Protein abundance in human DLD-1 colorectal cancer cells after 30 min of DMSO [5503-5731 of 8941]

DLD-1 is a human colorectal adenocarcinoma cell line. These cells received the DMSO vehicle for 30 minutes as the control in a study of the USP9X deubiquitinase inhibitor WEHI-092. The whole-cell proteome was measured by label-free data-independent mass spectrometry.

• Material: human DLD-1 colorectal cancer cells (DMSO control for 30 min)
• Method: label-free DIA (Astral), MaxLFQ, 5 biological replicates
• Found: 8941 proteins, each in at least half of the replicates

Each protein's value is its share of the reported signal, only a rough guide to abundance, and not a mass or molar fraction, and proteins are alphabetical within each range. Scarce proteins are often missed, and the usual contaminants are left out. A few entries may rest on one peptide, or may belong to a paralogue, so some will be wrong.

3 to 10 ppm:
ABL1; ACP6; AGPAT1; AHDC1; ALKBH3; AMOTL2; APC; ARHGAP18; ARMC9; ARSB; ASRGL1; ATF2; ATG12; ATG13; ATG2B; ATM; ATP2B2; AURKAIP1.
B3GAT3; BANP; BBX; BCL7A; BCL7B; BCL9L; BLOC1S3; BLOC1S4; C2orf69; C6orf47; C9orf40; CALCOCO1; CAMK1D; CAMKK2; CDC20; CDC6; CDCA3; CDK11B.
CDKAL1; CDR2; CELF2; CENPC; CENPK; CEP41; CEP85; CHM; CHST14; CIR1; CIT; CLN5; CNTNAP1; COQ3; COQ5; COQ6; COQ8A; COX11.
CRB3; CRYBG1; CRYL1; CUEDC2; CXXC1; CYP4V2; DALRD3; DDX11; DHX32; DIS3L; DLGAP5; DNA2; DNAAF2; DNAJB14; DNLZ; DPH6; DPY19L1; E2F4.
ELMO3; ENPP1; EOGT; ESRRA; EXT2; FAM20B; FAM83D; FAR2; FILIP1; FLVCR1; FMNL2; FOSL1; GABARAPL1; GALNT1; GDE1; GDPGP1; GLMP; GMPR.
GPR108; HARS2; HMMR; IBTK; ICA1; IFIT3; IFT172; ING3; INTS10; IP6K1; IPO13; IQSEC1; IRAK1; ISG20L2; ITSN2; JAK1; KAT2A; KATNB1.
KCNK1; KCTD9; KIN; KLHDC10; KYAT1; LEF1; LRCH3; LRRC41; LRRC8D; MAFG; MANBA; MAPK9; MAPT; MELK; METTL15; METTL18; MICA; MICALL1.
MIGA1; MIGA2; MMP14; MROH1; MTMR12; MTMR14; MTMR2; MYO10; NDRG2; NFIA; NGLY1; NINJ1; NKTR; NMT2; NSD3; NUDT14; NUF2; ORC3.
OTUD7B; OXR1; PAK4; PATZ1; PCDH1; PGS1; PHF23; PHLDB1; PIGO; PIK3R1; PIMREG; PITX2; PLEKHF2; POMGNT2; PPP1R14C; PPP1R18; PRKCD; PRMT9.
PTPMT1; PTPN14; PYGO2; PYURF; QSOX1; RAD17; RETREG2; RFX1; RND3; RPS6KB2; RTEL1; RUFY2; SAMD4B; SCFD2; SESN2; SETD1A; SETD2; SFXN2.
SHROOM2; SIN3B; SIX4; SLC20A2; SLC25A19; SLC27A1; SLC27A5; SMAD1; SNCG; SNX18; SNX24; SRCAP; SS18L1; STIM2; SUPT7L; TADA3; TAF8; TAOK3.
TBPL1; TDP2; TDRKH; TEAD1; TEAD3; TGS1; TIMM10B; TLE5; TMEM135; TMEM19; TMEM87B; TMEM9; TNK1; TRAF4; TRAPPC11; TRIM27; TRIM47; TUT1.
UBE2E1; URGCP; USE1; UTP23; VEZF1; XXYLT1; ZBTB7B; ZCCHC7; ZER1; ZFYVE21; ZNF644; ZNF703; ZWINT.